**Proteins captured on UVC-repaired DNA versus non-irradiated EdU-labelled DNA in human skin fibroblasts**

hTert-immortalised human skin fibroblasts were irradiated with 20 J/m2 UVC. DNA made during nucleotide excision repair (unscheduled DNA synthesis) was labelled with the thymidine analogue EdU. The labelled DNA was then biotinylated and pulled down with streptavidin beads, together with the proteins bound to it. The comparison is with cells given EdU but no UVC, where any EdU goes only into DNA replicated during normal S phase, so proteins enriched here are those linked to repair synthesis rather than to labelling as such.

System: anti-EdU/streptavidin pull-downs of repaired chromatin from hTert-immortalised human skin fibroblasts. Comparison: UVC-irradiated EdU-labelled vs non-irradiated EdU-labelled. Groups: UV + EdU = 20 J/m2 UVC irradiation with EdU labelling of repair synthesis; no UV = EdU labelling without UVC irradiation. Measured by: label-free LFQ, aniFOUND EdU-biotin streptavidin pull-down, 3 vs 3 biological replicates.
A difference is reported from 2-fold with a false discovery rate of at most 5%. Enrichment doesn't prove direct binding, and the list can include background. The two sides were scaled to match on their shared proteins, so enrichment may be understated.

Of 820 proteins tested, 92 were enriched.

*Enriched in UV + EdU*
gene_name	protein_name	fold	replicates_agreeing
PARP1	Poly [ADP-ribose] polymerase 1	12×	3/3
H2BC21/H2BC3/H2BC17/…	Histone H2B type 2-E	7.4×	3/3
H3C1	Histone H3.1	6.2×	3/3
PRRX1/PRRX2	Paired mesoderm homeobox protein 1	6.2×	3/3
HMGB2	High mobility group protein B2	6.2×	3/3
MACROH2A2	Core histone macro-H2A.2	6×	3/3
SMARCB1	SWI/SNF-related matrix-associated actin-dependent regulator of chromatin subfamily B member 1	6×	3/3
NIPBL	Nipped-B-like protein	5.9×	3/3
CEBPB	CCAAT/enhancer-binding protein beta	5.8×	3/3
CHD2	Chromodomain-helicase-DNA-binding protein 2	5.5×	3/3
MECP2	Methyl-CpG-binding protein 2	5.3×	3/3
H2BC14/H2BC15	Histone H2B type 1-M	5.2×	3/3
H2AC20/H2AC18/H2AC14/…	Histone H2A type 2-C	5.2×	3/3
H2AZ2/H2AZ1	Histone H2A.V	5.1×	3/3
PHF14	PHD finger protein 14	5×	3/3
CHD4	Chromodomain-helicase-DNA-binding protein 4	5×	3/3
H1-5	Histone H1.5	4.8×	3/3
H4C1	Histone H4	4.8×	3/3
CUL4B	Cullin-4B	4.8×	3/3
GTF2H4	General transcription factor IIH subunit 4	4.8×	3/3
BAZ1B	Tyrosine-protein kinase BAZ1B	4.7×	3/3
H1-2/H1-4/H1-3/…	Histone H1.2	4.6×	3/3
UBTF	Nucleolar transcription factor 1	4.4×	3/3
PHIP	PH-interacting protein	4.4×	3/3
ARID1B	AT-rich interactive domain-containing protein 1B	4.4×	3/3
H1-0	Histone H1.0	4.3×	3/3
SSRP1	FACT complex subunit SSRP1	4.3×	3/3
GTF2H2C/GTF2H2	General transcription factor IIH subunit 2-like protein	4.3×	3/3
ACTL6A	Actin-like protein 6A	4.3×	3/3
CETN2	Centrin-2	4.3×	3/3
SRCAP	Helicase SRCAP	4.2×	3/3
RCC1	Regulator of chromosome condensation	4.1×	3/3
SUPT16H	FACT complex subunit SPT16	3.9×	3/3
DDB1	DNA damage-binding protein 1	3.8×	3/3
TOP2B	DNA topoisomerase 2-beta	3.7×	3/3
SMARCA4	SWI/SNF-related matrix-associated actin-dependent regulator of chromatin subfamily A member 4	3.7×	3/3
TOP1	DNA topoisomerase 1	3.7×	3/3
ERCC3	General transcription and DNA repair factor IIH helicase/translocase subunit XPB	3.7×	3/3
MACROH2A1	Core histone macro-H2A.1	3.6×	3/3
ZNF512	Zinc finger protein 512	3.6×	3/3
SMCHD1	Structural maintenance of chromosomes flexible hinge domain-containing protein 1	3.4×	3/3
HP1BP3	Heterochromatin protein 1-binding protein 3	3.4×	3/3
NFIX	Nuclear factor 1 X-type	3.3×	3/3
NFIC	Nuclear factor 1 C-type	3.3×	3/3
MTA2	Metastasis-associated protein MTA2	3.2×	3/3
SMARCA5	SWI/SNF-related matrix-associated actin-dependent regulator of chromatin subfamily A member 5	3.2×	3/3
RAD21	Double-strand-break repair protein rad21 homolog	3.2×	3/3
SMARCC2	SWI/SNF complex subunit SMARCC2	3.1×	3/3
NOP58	Nucleolar protein 58	3.1×	3/3
SMARCD2	SWI/SNF-related matrix-associated actin-dependent regulator of chromatin subfamily D member 2	3.1×	3/3
SMARCA2	SWI/SNF-related matrix-associated actin-dependent regulator of chromatin subfamily A member 2	3×	3/3
STAG2	Cohesin subunit SA-2	3×	3/3
RPS19BP1	Active regulator of SIRT1	2.9×	2/2
UBB	Ubiquitin-60S ribosomal protein L40	2.9×	3/3
DEK	Protein DEK	2.8×	3/3
WDR18	WD repeat-containing protein 18	2.8×	3/3
RBBP4/RBBP7	Histone-binding protein RBBP4	2.8×	3/3
DPF2	Zinc finger protein ubi-d4	2.8×	3/3
XPC	DNA repair protein complementing XP-C cells	2.8×	3/3
RNPS1	RNA-binding protein with serine-rich domain 1	2.7×	3/3
LARP7	La-related protein 7	2.7×	3/3
NAP1L1	Nucleosome assembly protein 1-like 1	2.7×	3/3
LAS1L	Ribosomal biogenesis protein LAS1L	2.6×	3/3
CCAR1	Cell division cycle and apoptosis regulator protein 1	2.6×	3/3
PELP1	Proline-, glutamic acid- and leucine-rich protein 1	2.6×	3/3
SMARCE1	SWI/SNF-related matrix-associated actin-dependent regulator of chromatin subfamily E member 1	2.5×	3/3
SAFB	Scaffold attachment factor B1	2.5×	3/3
PABPN1/BCL2L2	Polyadenylate-binding protein 2	2.5×	3/3
NFATC4	Nuclear factor of activated T-cells, cytoplasmic 4	2.5×	3/3
XRCC5	X-ray repair cross-complementing protein 5	2.5×	3/3
SMC3	Structural maintenance of chromosomes protein 3	2.4×	3/3
CPSF2	Cleavage and polyadenylation specificity factor subunit 2	2.4×	3/3
RBM4	RNA-binding protein 4	2.4×	3/3
SMC1A	Structural maintenance of chromosomes protein 1A	2.4×	3/3
LMNA	Prelamin-A/C	2.4×	3/3
HNRNPL	Heterogeneous nuclear ribonucleoprotein L	2.4×	3/3
H1-10	Histone H1.10	2.3×	3/3
HNRNPA3	Heterogeneous nuclear ribonucleoprotein A3	2.3×	3/3
NOP56	Nucleolar protein 56	2.3×	3/3
HNRNPUL2	Heterogeneous nuclear ribonucleoprotein U-like protein 2	2.3×	3/3
TRA2A	Transformer-2 protein homolog alpha	2.3×	3/3
PRKDC	DNA-dependent protein kinase catalytic subunit	2.2×	3/3
TEX10	Testis-expressed protein 10	2.2×	3/3
NCOA5	Nuclear receptor coactivator 5	2.2×	3/3
RUVBL1	RuvB-like 1	2.2×	3/3
USP39	Ubiquitin carboxyl-terminal hydrolase 39	2.2×	3/3
PDS5B	Sister chromatid cohesion protein PDS5 homolog B	2.2×	3/3
TRA2B	Transformer-2 protein homolog beta	2.1×	3/3
RUVBL2	RuvB-like 2	2.1×	3/3
CTSK	Cathepsin K	2.1×	3/3
FBL	rRNA 2'-O-methyltransferase fibrillarin	2.1×	3/3
RALY	RNA-binding protein Raly	2×	3/3

PARP1 shows the strongest enrichment, and core and linker histones are broadly raised along with chromatin remodellers (CHD4, SMARCB1, ARID1B, BAZ1B). Several nucleotide excision repair factors also rise: the damage sensor XPC, the TFIIH subunits GTF2H4 and GTF2H2C, and the ubiquitin ligase scaffold CUL4B. These values reflect enrichment on a bead pull-down, not how abundant each protein is in the cell.